## Rattus norvegicus Chd2, Chromodomain helicase DNA binding protein 2

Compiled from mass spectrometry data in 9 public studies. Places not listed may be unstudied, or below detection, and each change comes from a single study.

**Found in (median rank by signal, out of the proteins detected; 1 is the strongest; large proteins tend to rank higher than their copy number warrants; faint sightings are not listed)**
R28 cells: #1200 of 4200 (1 study)
cortical neurons: #2500 of 4700 (1 study)
neurointermediate lobe of pituitary: #3800 of 7400 (2 studies, 3700 to 3900)
NR8383 cells: #3700 of 6000 (1 study)
bone marrow mesenchymal stromal cells: #4700 of 7300 (1 study)
heart: #4600 of 6700 (1 study)
INS-1E cells: #6500 of 10000 (1 study)

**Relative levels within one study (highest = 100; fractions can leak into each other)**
fractions of INS-1E cells: nucleus 100, whole 18, membranes 10

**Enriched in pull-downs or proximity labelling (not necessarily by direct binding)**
streptavidin pull-downs of biotinylated proteins from neonatal rat ventricular cardiomyocytes expressing BioID2 | Cypher-BioID2 pull-down vs BioID2 alone | 4.2× (n=3)

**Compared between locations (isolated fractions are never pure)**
Rattus norvegicus INS-1E cells | nucleus vs total lysate | 5.3× higher (n=3)